Rattus norvegicus Hnrnpa1-ps20 (Heterogeneous nuclear ribonucleoprotein A1) [A0A8I6GJN1]

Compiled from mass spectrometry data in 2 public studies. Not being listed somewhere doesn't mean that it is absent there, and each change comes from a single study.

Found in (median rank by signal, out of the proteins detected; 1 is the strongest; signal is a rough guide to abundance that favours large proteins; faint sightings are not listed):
• bone marrow mesenchymal stromal cells — no. 2200 of 7300 (1 study)

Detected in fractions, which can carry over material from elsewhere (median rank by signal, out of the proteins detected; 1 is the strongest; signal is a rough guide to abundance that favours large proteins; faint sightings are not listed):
• liver, microsomes — no. 680 of 5400 (1 study)

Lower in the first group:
• morphine (10 mg/kg daily, 10 days) vs saline control [liver microsomal fraction of adult male Wistar rats]: 2× (n=3)